Title: DUF3509 domain-containing protein (PA0805), Pseudomonas aeruginosa [Q9I5D3]

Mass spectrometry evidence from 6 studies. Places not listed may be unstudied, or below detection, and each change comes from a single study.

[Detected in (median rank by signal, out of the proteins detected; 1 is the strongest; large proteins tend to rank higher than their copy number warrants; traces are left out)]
- cultured cells  no. 1500 of 2800 (5 studies, 930 to 2100)
- cultured cells (Pseudomonas aeruginosa with Pseudomonas phage phiKZ)  no. 1900 of 3300 (1 study)

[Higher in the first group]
- hydrogen peroxide (2 h) vs untreated 2 h control, in Pseudomonas aeruginosa clinical isolate LESB58 grown in cation-adjusted Mueller-Hinton broth: 2.3-fold (n=4)
- 60 min vs 0 min after spectinomycin, in wild type, in Pseudomonas aeruginosa PAO1 cells grown in LB: 3.7-fold (n=3)
- 60 min vs 0 min after spectinomycin, in lon disruption mutant, in Pseudomonas aeruginosa PAO1 cells grown in LB: 4.5-fold (n=3)

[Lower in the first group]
- carbenicillin (4 h) vs untreated 4 h control, in Pseudomonas aeruginosa clinical isolate LESB58 grown in cation-adjusted Mueller-Hinton broth: 1.6-fold (n=4)
- piperacillin (4 h) vs untreated 4 h control, in Pseudomonas aeruginosa clinical isolate LESB58 grown in cation-adjusted Mueller-Hinton broth: 2.2-fold (n=4)